FTN_1315, Uncharacterized protein, Francisella tularensis

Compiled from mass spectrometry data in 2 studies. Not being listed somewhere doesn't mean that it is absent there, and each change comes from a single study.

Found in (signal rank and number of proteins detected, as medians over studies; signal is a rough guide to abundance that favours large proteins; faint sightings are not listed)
- cultured cells: rank 790 of 1300 (1 study)

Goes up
- lpxD1 null mutant vs wild type, both at 18 °C [membrane-enriched fraction of Francisella tularensis subsp. novicida U112 cultures]: 7.4x (n=3)
- lpxD1 null mutant vs wild type, both at 21 °C [membrane-enriched fraction of Francisella tularensis subsp. novicida U112 cultures]: 8x (n=3)
- lpxD1 null mutant vs wild type, both at 25 °C [membrane-enriched fraction of Francisella tularensis subsp. novicida U112 cultures]: 7.5x (n=3)